Title: ZFP42 (Zinc finger protein 42 homolog), Homo sapiens

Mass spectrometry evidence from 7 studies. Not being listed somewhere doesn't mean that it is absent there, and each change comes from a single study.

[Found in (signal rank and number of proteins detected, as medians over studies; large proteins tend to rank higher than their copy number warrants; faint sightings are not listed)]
MCF7 and T47D cells: rank 4600 of 7400 (1 study)
Ishikawa cells: rank 4600 of 6800 (1 study)
GSC456 glioblastoma stem cells: rank 4800 of 7000 (1 study)
SNU-C5 cells: rank 5500 of 8000 (1 study)
SNU-C5 cells (Homo sapiens with Escherichia coli): rank 6000 of 9100 (1 study)

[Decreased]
YRDC knockdown vs control knockdown, both in high threonine medium — human GSC456 glioblastoma stem cells — 3.7x (n=4)
day 3 of neuronal differentiation vs undifferentiated iPSCs — human KOLF2.1J iPSCs differentiated into neurons in culture — quantified only in day 0 (n=5)
day 5 vs day 0 of doxycycline-induced NGN3 differentiation — human NGN3-inducible iPSC-derived neurons (NGN3m line) differentiated in culture — quantified only in Day 0 (n=3)
2% DMSO vs N2B27 medium without DMSO — human naive pluripotent stem cells differentiated in 2D culture toward trophectoderm — 2.2x